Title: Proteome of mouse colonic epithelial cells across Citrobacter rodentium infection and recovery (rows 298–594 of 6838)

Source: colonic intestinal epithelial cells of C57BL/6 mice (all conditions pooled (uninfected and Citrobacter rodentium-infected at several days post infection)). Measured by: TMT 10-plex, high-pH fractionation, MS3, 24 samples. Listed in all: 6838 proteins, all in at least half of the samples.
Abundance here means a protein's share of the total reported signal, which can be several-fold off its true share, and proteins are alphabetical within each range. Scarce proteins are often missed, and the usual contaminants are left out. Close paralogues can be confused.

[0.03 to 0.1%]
* 4-aminobutyrate aminotransferase, mitochondrial (Abat) [P61922]
* ATP-binding cassette sub-family C member 3 (Abcc3) [B2RX12]
* ATP-binding cassette sub-family D member 3 (Abcd3) [P55096]
* 3-ketoacyl-CoA thiolase, mitochondrial (Acaa2) [Q8BWT1]
* Acyl-CoA dehydrogenase family member 11 (Acad11) [Q80XL6]
* Complex I assembly factor ACAD9, mitochondrial (Acad9) [Q8JZN5]
* Medium-chain specific acyl-CoA dehydrogenase, mitochondrial (Acadm) [P45952]
* Apoptotic chromatin condensation inducer in the nucleus (Acin1) [Q9JIX8]
* Cytoplasmic aconitate hydratase (Aco1) [P28271]
* Peroxisomal acyl-coenzyme A oxidase 1 (Acox1) [Q9R0H0]
* Acyl-coenzyme A synthetase ACSM3, mitochondrial (Acsm3) [Q3UNX5]
* Actin, aortic smooth muscle (Acta2) [P62737]
* Alpha-actinin-1 (Actn1) [Q7TPR4]
* Actin-related protein 3 (Actr3) [Q99JY9]
* Adenosylhomocysteinase (Ahcy) [P50247]
* Aminoacyl tRNA synthase complex-interacting multifunctional protein 1 (Aimp1) [P31230]
* GTP:AMP phosphotransferase AK3, mitochondrial (Ak3) [Q9WTP7]
* Aldo-keto reductase family 1 member A1 (Akr1a1) [Q9JII6]
* Aldo-keto reductase family 1 member C13 (Akr1c13) [Q8VC28]
* Delta-1-pyrroline-5-carboxylate synthase (Aldh18a1) [Q9Z110]
* Fructose-bisphosphate aldolase B (Aldob) [Q91Y97]
* Annexin A4 (Anxa4) [P97429]
* AP-2 complex subunit beta (Ap2b1) [Q9DBG3]
* Coatomer subunit delta (Arcn1) [Q5XJY5]
* Actin-related protein 2/3 complex subunit 2 (Arpc2) [Q9CVB6]
* Actin-related protein 2/3 complex subunit 5 (Arpc5) [Q9CPW4]
* ATPase family AAA domain-containing protein 3A (Atad3a) [Q925I1]
* ATPase inhibitor, mitochondrial (Atp5if1) [O35143]
* Beta-1,4 N-acetylgalactosaminyltransferase 2 (B4galnt2) [Q09199]
* BAR/IMD domain-containing adapter protein 2-like 1 (Baiap2l1) [Q9DBJ3]
* Breast carcinoma-amplified sequence 1 homolog (Bcas1) [Q80YN3]
* D-beta-hydroxybutyrate dehydrogenase, mitochondrial (Bdh1) [Q80XN0]
* Calumenin (Calu) [O35887]
* Cullin-associated NEDD8-dissociated protein 1 (Cand1) [Q6ZQ38]
* Calpain-1 catalytic subunit (Capn1) [O35350]
* Catalase (Cat) [P24270]
* Cell cycle and apoptosis regulator protein 2 (Ccar2) [Q8VDP4]
* T-complex protein 1 subunit beta (Cct2) [P80314]
* T-complex protein 1 subunit delta (Cct4) [P80315]
* T-complex protein 1 subunit epsilon (Cct5) [P80316]
* T-complex protein 1 subunit zeta (Cct6a) [P80317]
* T-complex protein 1 subunit eta (Cct7) [P80313]
* T-complex protein 1 subunit theta (Cct8) [P42932]
* Serine/threonine-protein kinase MRCK beta (Cdc42bpb) [Q7TT50]
* Acylcarnitine hydrolase (Ces2c) [Q91WG0]
* Pyrethroid hydrolase Ces2e (Ces2e) [Q8BK48]
* Chromodomain-helicase-DNA-binding protein 4 (Chd4) [Q6PDQ2]
* Choline dehydrogenase, mitochondrial (Chdh) [Q8BJ64]
* Secretogranin-1 (Chgb) [P16014]
* Cytoskeleton-associated protein 5 (Ckap5) [A2AGT5]
* Calcium-activated chloride channel regulator 4A (Clca4a) [Q6Q473]
* Chloride intracellular channel protein 1 (Clic1) [Q9Z1Q5]
* Clathrin interactor 1 (Clint1) [Q99KN9]
* Calmin (Clmn) [Q8C5W0]
* N-acylneuraminate cytidylyltransferase (Cmas) [Q99KK2]
* Cytosolic non-specific dipeptidase (Cndp2) [Q9D1A2]
* Coatomer subunit beta' (Copb2) [O55029]
* Coatomer subunit gamma-1 (Copg1) [Q9QZE5]
* Coronin-1C (Coro1c) [Q9WUM4]
* Cytochrome c oxidase subunit 7A2, mitochondrial (Cox7a2) [P48771]
* Cytochrome c oxidase subunit 7C, mitochondrial (Cox7c) [P17665]
* Carnitine O-palmitoyltransferase 1, liver isoform (Cpt1a) [P97742]
* Carnitine O-palmitoyltransferase 2, mitochondrial (Cpt2) [P52825]
* Cysteine and glycine-rich protein 1 (Csrp1) [P97315]
* Catenin beta-1 (Ctnnb1) [Q02248]
* Cathepsin D (Ctsd) [P18242]
* NADH-cytochrome b5 reductase 3 (Cyb5r3) [Q9DCN2]
* Cytochrome P450 2C55 (Cyp2c55) [Q9D816]
* Aspartate--tRNA ligase, cytoplasmic (Dars1) [Q922B2]
* Dynactin subunit 1 (Dctn1) [O08788]
* Probable ATP-dependent RNA helicase DDX46 (Ddx46) [Q569Z5]
* Probable ATP-dependent RNA helicase DDX5 (Ddx5) [Q61656]
* 2,4-dienoyl-CoA reductase [(3E)-enoyl-CoA-producing], mitochondrial (Decr1) [Q9CQ62]
* ATP-dependent RNA helicase DHX15 (Dhx15) [O35286]
* Dihydrolipoyllysine-residue acetyltransferase component of pyruvate dehydrogenase complex, mitochondrial (Dlat) [Q8BMF4]
* Dihydrolipoyllysine-residue succinyltransferase component of 2-oxoglutarate dehydrogenase complex, mitochondrial (Dlst) [Q9D2G2]
* DnaJ homolog subfamily A member 2 (Dnaja2) [Q9QYJ0]
* DnaJ homolog subfamily B member 11 (Dnajb11) [Q99KV1]
* Dynamin-1-like protein (Dnm1l) [Q8K1M6]
* Desmocollin-2 (Dsc2) [P55292]
* Enoyl-CoA hydratase, mitochondrial (Echs1) [Q8BH95]
* Enoyl-CoA delta isomerase 1, mitochondrial (Eci1) [P42125]
* Elongation factor 1-beta (Eef1b) [O70251]
* Elongation factor 1-gamma (Eef1g) [Q9D8N0]
* 116 kDa U5 small nuclear ribonucleoprotein component (Eftud2) [O08810]
* Peroxisomal bifunctional enzyme (Ehhadh) [Q9DBM2]
* Eukaryotic translation initiation factor 2 subunit 2 (Eif2s2) [Q99L45]
* Eukaryotic translation initiation factor 3 subunit A (Eif3a) [P23116]
* Eukaryotic translation initiation factor 3 subunit B (Eif3b) [Q8JZQ9]
* Eukaryotic translation initiation factor 3 subunit C (Eif3c) [Q8R1B4]
* Eukaryotic translation initiation factor 4 gamma 1 (Eif4g1) [Q6NZJ6]
* Eukaryotic translation initiation factor 5A-1 (Eif5a) [P63242]
* Eukaryotic translation initiation factor 5B (Eif5b) [Q05D44]
* Beta-enolase (Eno3) [P21550]
* Epidermal growth factor receptor kinase substrate 8-like protein 3 (Eps8l3) [Q91WL0]
* Endoplasmic reticulum aminopeptidase 1 (Erap1) [Q9EQH2]
* Erbin (Erbin) [Q80TH2]
* Endoplasmic reticulum resident protein 44 (Erp44) [Q9D1Q6]
* Electron transfer flavoprotein-ubiquinone oxidoreductase, mitochondrial (Etfdh) [Q921G7]
* Constitutive coactivator of PPAR-gamma-like protein 1 (FAM120A) [Q6A0A9]
* Protein FAM3D (Fam3d) [P97805]
* Farnesyl pyrophosphate synthase (Fdps) [Q920E5]
* Peptidyl-prolyl cis-trans isomerase FKBP4 (Fkbp4) [P30416]
* Protein flightless-1 homolog (Flii) [Q9JJ28]
* RNA-binding protein FUS (Fus) [P56959]
* Ras GTPase-activating protein-binding protein 1 (G3bp1) [P97855]
* N-acetylgalactosaminyltransferase 7 (Galnt7) [Q80VA0]
* Glycine--tRNA ligase (Gars1) [Q9CZD3]
* Glutamine amidotransferase-like class 1 domain-containing protein 3, mitochondrial (Gatd3) [Q9D172]
* Stalled ribosome sensor GCN1 (Gcn1) [E9PVA8]
* Rab GDP dissociation inhibitor beta (Gdi2) [Q61598]
* GDP-mannose 4,6 dehydratase (Gmds) [Q8K0C9]
* Bifunctional UDP-N-acetylglucosamine 2-epimerase/N-acetylmannosamine kinase (Gne) [Q91WG8]
* Golgin subfamily A member 2 (Golga2) [Q921M4]
* Golgin subfamily A member 5 (Golga5) [Q9QYE6]
* Cell surface A33 antigen (Gpa33) [Q9JKA5]
* Glycerol-3-phosphate dehydrogenase, mitochondrial (Gpd2) [Q64521]
* GrpE protein homolog 1, mitochondrial (Grpel1) [Q99LP6]
* Gelsolin (Gsn) [P13020]
* Glutathione S-transferase omega-1 (Gsto1) [O09131]
* Glutathione S-transferase P 1 (Gstp1) [P19157]
* Histone H1.0 (H1-0) [P10922]
* Histone H1.1 (H1-1) [P43275]
* Histone H2AX (H2ax) [P27661]
* Histone H2B type 3-B (H2bc26) [Q8CGP0]
* Hepatoma-derived growth factor (Hdgf) [P51859]
* Hephaestin (Heph) [Q9Z0Z4]
* Adenosine 5'-monophosphoramidase HINT1 (Hint1) [P70349]
* High mobility group protein B2 (Hmgb2) [P30681]
* High mobility group nucleosome-binding domain-containing protein 5 (Hmgn5) [Q9JL35]
* Heterogeneous nuclear ribonucleoprotein A/B (Hnrnpab) [Q99020]
* Peroxisomal multifunctional enzyme type 2 (Hsd17b4) [P51660]
* Heat shock protein HSP 90-alpha (Hsp90aa1) [P07901]
* Heat shock protein 105 kDa (Hsph1) [Q61699]
* Isoleucine--tRNA ligase, cytoplasmic (Iars1) [Q8BU30]
* Cation-independent mannose-6-phosphate receptor (Igf2r) [Q07113]
* Integrin beta-1 (Itgb1) [P09055]
* Isovaleryl-CoA dehydrogenase, mitochondrial (Ivd) [Q9JHI5]
* Lysine--tRNA ligase (Kars1) [Q99MN1]
* Far upstream element-binding protein 2 (Khsrp) [Q3U0V1]
* Importin subunit beta-1 (Kpnb1) [P70168]
* Ladinin-1 (Lad1) [P57016]
* Cytosol aminopeptidase (Lap3) [Q9CPY7]
* Leucine--tRNA ligase, cytoplasmic (Lars1) [Q8BMJ2]
* LIM and SH3 domain protein 1 (Lasp1) [Q61792]
* Lamin-B2 (Lmnb2) [P21619]
* Lon protease homolog, mitochondrial (Lonp1) [Q8CGK3]
* Lipoma-preferred partner homolog (Lpp) [Q8BFW7]
* Lipopolysaccharide-responsive and beige-like anchor protein (Lrba) [Q9ESE1]
* Prolow-density lipoprotein receptor-related protein 1 (Lrp1) [Q91ZX7]
* Leucine-rich repeat flightless-interacting protein 1 (Lrrfip1) [Q3UZ39]
* Leukotriene A-4 hydrolase (Lta4h) [P24527]
* Leucine zipper protein 1 (Luzp1) [Q8R4U7]
* Core histone macro-H2A.1 (Macroh2a1) [Q9QZQ8]
* NAD-dependent malic enzyme, mitochondrial (Me2) [Q99KE1]
* Enoyl-[acyl-carrier-protein] reductase, mitochondrial (Mecr) [Q9DCS3]
* Melanoma inhibitory activity protein 2 (Mia2) [Q91ZV0]
* Proliferation marker protein Ki-67 (Mki67) [E9PVX6]
* Malectin (Mlec) [Q6ZQI3]
* Methylmalonyl-CoA mutase, mitochondrial (Mmut) [P16332]
* Large ribosomal subunit protein bL12m (Mrpl12) [Q9DB15]
* Mitochondrial amidoxime reducing component 2 (Mtarc2) [Q922Q1]
* Protein LYRIC (Mtdh) [Q80WJ7]
* Myb-binding protein 1A (Mybbp1a) [Q7TPV4]
* Myoferlin (Myof) [Q69ZN7]
* NADH dehydrogenase [ubiquinone] 1 alpha subcomplex subunit 10, mitochondrial (Ndufa10) [Q99LC3]
* NADH dehydrogenase [ubiquinone] 1 beta subcomplex subunit 7 (Ndufb7) [Q9CR61]
* NADH dehydrogenase [ubiquinone] iron-sulfur protein 3, mitochondrial (Ndufs3) [Q9DCT2]
* NADH dehydrogenase [ubiquinone] iron-sulfur protein 4, mitochondrial (Ndufs4) [Q9CXZ1]
* NADH dehydrogenase [ubiquinone] iron-sulfur protein 6, mitochondrial (Ndufs6) [P52503]
* NADH dehydrogenase [ubiquinone] flavoprotein 1, mitochondrial (Ndufv1) [Q91YT0]
* NADH dehydrogenase [ubiquinone] flavoprotein 2, mitochondrial (Ndufv2) [Q9D6J6]
* Normal mucosa of esophagus-specific gene 1 protein (Nmes1) [Q810Q5]
* Nucleolar and coiled-body phosphoprotein 1 (Nolc1) [E9Q5C9]
* BOS complex subunit NOMO1 (Nomo1) [Q6GQT9]
* Non-POU domain-containing octamer-binding protein (Nono) [Q99K48]
* Nucleolar protein 56 (Nop56) [Q9D6Z1]
* Puromycin-sensitive aminopeptidase (Npepps) [Q11011]
* Vesicle-fusing ATPase (Nsf) [P46460]
* Nuclear pore complex protein Nup98-Nup96 (Nup98) [Q6PFD9]
* Dynamin-like GTPase OPA1, mitochondrial (Opa1) [P58281]
* Succinyl-CoA:3-ketoacid coenzyme A transferase 1, mitochondrial (Oxct1) [Q9D0K2]
* Proliferation-associated protein 2G4 (Pa2g4) [P50580]
* Polyadenylate-binding protein 1 (Pabpc1) [P29341]
* Bifunctional 3'-phosphoadenosine 5'-phosphosulfate synthase 2 (Papss2) [O88428]
* Propionyl-CoA carboxylase alpha chain, mitochondrial (Pcca) [Q91ZA3]
* Propionyl-CoA carboxylase beta chain, mitochondrial (Pccb) [Q99MN9]
* Pyruvate dehydrogenase E1 component subunit alpha, somatic form, mitochondrial (Pdha1) [P35486]
* Pyruvate dehydrogenase E1 component subunit beta, mitochondrial (Pdhb) [Q9D051]
* Protein disulfide-isomerase A5 (Pdia5) [Q921X9]
* Sister chromatid cohesion protein PDS5 homolog A (Pds5a) [Q6A026]
* ATP-dependent 6-phosphofructokinase, platelet type (Pfkp) [Q9WUA3]
* Phosphoglucomutase-1 (Pgm1) [Q9D0F9]
* Phosphopentomutase (Pgm2) [Q7TSV4]
* Polymeric immunoglobulin receptor (Pigr) [O70570]
* Presequence protease, mitochondrial (Pitrm1) [Q8K411]
* 1-phosphatidylinositol 4,5-bisphosphate phosphodiesterase beta-3 (Plcb3) [P51432]
* Pleckstrin homology domain-containing family A member 6 (Plekha6) [Q7TQG1]
* Plexin-B2 (Plxnb2) [B2RXS4]
* Phosphomannomutase 2 (Pmm2) [Q9Z2M7]
* Polyribonucleotide nucleotidyltransferase 1, mitochondrial (Pnpt1) [Q8K1R3]
* Protein POF1B (Pof1b) [Q8K4L4]
* DNA-directed RNA polymerase II subunit RPB1 (Polr2a) [P08775]
* NADPH--cytochrome P450 reductase (Por) [P37040]
* Periostin (Postn) [Q62009]
* Inorganic pyrophosphatase 2, mitochondrial (Ppa2) [Q91VM9]
* Periplakin (Ppl) [Q9R269]
* Protein phosphatase 1 regulatory subunit 12A (Ppp1r12a) [Q9DBR7]
* Serine/threonine-protein phosphatase 2A 65 kDa regulatory subunit A alpha isoform (Ppp2r1a) [Q76MZ3]
* Peroxiredoxin-2 (Prdx2) [Q61171]
* Protein kinase C delta type (Prkcd) [P28867]
* Glucosidase 2 subunit beta (Prkcsh) [O08795]
* 26S proteasome regulatory subunit 7 (Psmc2) [P46471]
* 26S proteasome regulatory subunit 6A (Psmc3) [O88685]
* 26S proteasome non-ATPase regulatory subunit 1 (Psmd1) [Q3TXS7]
* 26S proteasome non-ATPase regulatory subunit 2 (Psmd2) [Q8VDM4]
* Proteasome activator complex subunit 2 (Psme2) [P97372]
* Polypyrimidine tract-binding protein 1 (Ptbp1) [P17225]
* Glycogen phosphorylase, brain form (Pygb) [Q8CI94]
* Ras-related protein Rab-14 (Rab14) [Q91V41]
* Ras-related protein Rab-1A (Rab1a) [P62821]
* Ras-related protein Rab-2A (Rab2a) [P53994]
* Ras-related protein Rab-7a (Rab7a) [P51150]
* Small ribosomal subunit protein RACK1 (Rack1) [P68040]
* Arginine--tRNA ligase, cytoplasmic (Rars1) [Q9D0I9]
* RNA-binding protein 14 (Rbm14) [Q8C2Q3]
* Ribonuclease inhibitor (Rnh1) [Q91VI7]
* Large ribosomal subunit protein uL1 (Rpl10a) [P53026]
* Large ribosomal subunit protein uL11 (Rpl12) [P35979]
* Large ribosomal subunit protein eL13 (Rpl13) [P47963]
* Large ribosomal subunit protein uL14 (Rpl23) [P62830]
* Large ribosomal subunit protein eL29 (Rpl29) [P47915]
* Large ribosomal subunit protein uL3 (Rpl3) [P27659]
* Large ribosomal subunit protein P1 (Rplp1) [P47955]
* Dolichyl-diphosphooligosaccharide--protein glycosyltransferase subunit 2 (Rpn2) [Q9DBG6]
* Small ribosomal subunit protein eS10 (Rps10) [P63325]
* Small ribosomal subunit protein uS15 (Rps13) [P62301]
* Small ribosomal subunit protein eS4 (Rps4x) [P62702]
* Ribosomal protein S6 kinase alpha-1 (Rps6ka1) [P18653]
* RNA-splicing ligase RtcB homolog (Rtcb) [Q99LF4]
* RNA transcription, translation and transport factor protein (RTRAF) [Q9CQE8]
* Protein S100-A9 (S100a9) [P31725]
* Deoxynucleoside triphosphate triphosphohydrolase SAMHD1 (Samhd1) [Q60710]
* Scinderin (Scin) [Q60604]
* Protein transport protein Sec16A (Sec16a) [E9QAT4]
* Protein transport protein Sec31A (Sec31a) [Q3UPL0]
* Serpin B5 (Serpinb5) [P70124]
* Splicing factor 3A subunit 1 (Sf3a1) [Q8K4Z5]
* Splicing factor 3B subunit 3 (Sf3b3) [Q921M3]
* 14-3-3 protein sigma (Sfn) [O70456]
* Splicing factor, proline- and glutamine-rich (Sfpq) [Q8VIJ6]
* Sickle tail protein (Skt) [A2AQ25]
* Electrogenic aspartate/glutamate antiporter SLC25A13, mitochondrial (Slc25a13) [Q9QXX4]
* SWI/SNF-related matrix-associated actin-dependent regulator of chromatin subfamily A member 5 (Smarca5) [Q91ZW3]
* Protein SON (Son) [Q9QX47]
* Serine/arginine repetitive matrix protein 2 (Srrm2) [Q8BTI8]
* Serrate RNA effector molecule homolog (Srrt) [Q99MR6]
* Serine/arginine-rich splicing factor 1 (Srsf1) [Q6PDM2]
* Suppressor of tumorigenicity 14 protein homolog (St14) [P56677]
* Signal transducer and activator of transcription 1 (Stat1) [P42225]
* Stromal interaction molecule 1 (Stim1) [P70302]
* Transgelin (Tagln) [P37804]
* T-complex protein 1 subunit alpha (Tcp1) [P11983]
* Testin (Tes) [P47226]
* Serotransferrin (Tf) [Q921I1]
* Transferrin receptor protein 1 (Tfrc) [Q62351]
* Thyroid hormone receptor-associated protein 3 (Thrap3) [Q569Z6]
* Tight junction protein 2 (Tjp2) [Q9Z0U1]
* Transmembrane 9 superfamily member 2 (Tm9sf2) [P58021]
* Transmembrane emp24 domain-containing protein 10 (Tmed10) [Q9D1D4]
* Tropomodulin-3 (Tmod3) [Q9JHJ0]
* 182 kDa tankyrase-1-binding protein (Tnks1bp1) [P58871]
* Mitochondrial import receptor subunit TOM70 (Tomm70) [Q9CZW5]
* DNA topoisomerase 1 (Top1) [Q04750]
* DNA topoisomerase 2-beta (Top2b) [Q64511]
* Tumor protein D52 (Tpd52) [Q62393]
* Tropomyosin alpha-3 chain (Tpm3) [P21107]
* Tropomyosin alpha-4 chain (Tpm4) [Q6IRU2]
* Translationally-controlled tumor protein (Tpt1) [P63028]
* Heat shock protein 75 kDa, mitochondrial (Trap1) [Q9CQN1]
* Transcription intermediary factor 1-beta (Trim28) [Q62318]
* Tetraspanin-8 (Tspan8) [Q8R3G9]
* Uveal autoantigen with coiled-coil domains and ankyrin repeats (Uaca) [Q8CGB3]
* E3 ubiquitin-protein ligase UBR4 (Ubr4) [A2AN08]
* Nucleolar transcription factor 1 (Ubtf) [P25976]
* UTP--glucose-1-phosphate uridylyltransferase (Ugp2) [Q91ZJ5]
* Cytochrome b-c1 complex subunit Rieske, mitochondrial (Uqcrfs1) [Q9CR68]
* General vesicular transport factor p115 (Uso1) [Q9Z1Z0]
* Valine--tRNA ligase (Vars1) [Q9Z1Q9]
* Non-selective voltage-gated ion channel VDAC3 (Vdac3) [Q60931]
* Vimentin (Vim) [P20152]
* Intermembrane lipid transfer protein VPS13C (Vps13c) [Q8BX70]
* WD repeat-containing protein 1 (Wdr1) [O88342]
* Tyrosine--tRNA ligase, cytoplasmic (Yars1) [Q91WQ3]
* 14-3-3 protein epsilon (Ywhae) [P62259]
* Zymogen granule membrane protein 16 (Zg16) [Q8K0C5]
* Zinc finger ZZ-type and EF-hand domain-containing protein 1 (Zzef1) [Q5SSH7]